**Candida albicans Tubulin beta chain (TUB2)**

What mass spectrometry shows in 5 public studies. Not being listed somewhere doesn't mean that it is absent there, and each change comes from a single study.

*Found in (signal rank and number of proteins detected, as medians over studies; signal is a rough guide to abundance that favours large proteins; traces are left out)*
cultured cells — #270 of 3600 (3 studies, 200 to 430)
bone marrow-derived macrophages (Mus musculus with Candida albicans) — #490 of 9300 (1 study)

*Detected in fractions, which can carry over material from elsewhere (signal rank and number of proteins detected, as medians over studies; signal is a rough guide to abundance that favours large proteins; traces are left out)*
cultured cells, mitochondria — #440 of 2000 (1 study)

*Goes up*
Candida albicans SC5314 cells; Lee medium vs YNB minimal medium: 1.7x (n=4)
Candida albicans SC5314 cells; Spider medium vs YNB minimal medium: 2.1x (n=4)